Title: Arabidopsis thaliana BXL5, Probable beta-D-xylosidase 5 [Q9LJN4]

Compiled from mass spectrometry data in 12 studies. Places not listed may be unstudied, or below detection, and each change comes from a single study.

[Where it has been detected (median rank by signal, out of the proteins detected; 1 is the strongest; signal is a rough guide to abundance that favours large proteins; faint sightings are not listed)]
- seedling | no. 2700 of 5800 (2 studies, 2100 to 3300)
- whole plant | no. 3200 of 4900 (3 studies, 3200 to 6100)

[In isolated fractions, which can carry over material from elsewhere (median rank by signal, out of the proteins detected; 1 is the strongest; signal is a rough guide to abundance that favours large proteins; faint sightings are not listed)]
- leaf apoplast, apoplastic fluid | no. 74 of 1400 (2 studies, 61 to 86)
- leaf apoplast, apoplastic fluid (Arabidopsis thaliana with Albugo laibachii) | no. 110 of 2000 (1 study)
- leaf, apoplastic fluid | no. 100 of 1300 (1 study)
- leaf apoplast, apoplastic fluid (Arabidopsis thaliana with Albugo candida) | no. 210 of 2000 (1 study)
- rosette, apoplast | no. 150 of 820 (1 study)

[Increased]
- snap33-1 mutant vs wild type, in 12-day-old Arabidopsis thaliana seedlings: 3.3x (n=3)

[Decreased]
- cold acclimation vs non-acclimated, in apoplastic cell wall-associated proteins extracted with CaCl2 from rosettes of Arabidopsis thaliana accession N14: 2.4x (n=4)
- proUBQ10::sfGFP-MfnG (OMY-producing) vs wild type, in shoots of 14-day-old Arabidopsis thaliana seedlings grown on MS Gelzan plates: 2.1x (n=3)
- nitrogen starvation vs control with nitrogen, in atg7 knockout, in Arabidopsis thaliana plants: 2.2x (n=4)
- nitrogen starvation vs control with nitrogen, in atg8 nine-gene mutant, in Arabidopsis thaliana plants: 2.2x (n=4)

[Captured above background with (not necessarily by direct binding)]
- AtGRP7 RNA bait pull-down vs empty beads, in AtGRP7 RNA-bait pull-downs from nuclear protein extract of Arabidopsis thaliana seedlings vs empty-bead pull-downs from nuclear protein extract of Arabidopsis thaliana seedlings: quantified only in AtGRP7 RNA bait (n=4)